**Flavobacterium johnsoniae Large ribosomal subunit protein bL20 (rplT)**

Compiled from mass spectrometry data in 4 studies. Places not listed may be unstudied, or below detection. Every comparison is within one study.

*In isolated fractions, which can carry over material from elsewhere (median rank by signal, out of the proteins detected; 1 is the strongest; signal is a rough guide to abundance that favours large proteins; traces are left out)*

cultured cells, 50S ribosomal subunits | no. 17 of 80 (1 study)
cultured cells, outer membrane | no. 160 of 1800 (1 study)
cultured cells, membranes | no. 260 of 1700 (2 studies, 41 to 480)